Title: Apolipoprotein A-II (apoa2), Salmo salar [A0A1S3N7Q2]

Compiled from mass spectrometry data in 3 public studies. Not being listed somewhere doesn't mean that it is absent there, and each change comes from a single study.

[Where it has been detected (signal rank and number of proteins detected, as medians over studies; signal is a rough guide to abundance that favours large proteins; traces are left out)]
• blood plasma: no. 15 of 370 (1 study)
• skin mucus: no. 160 of 860 (1 study)
• blood serum: no. 140 of 440 (1 study)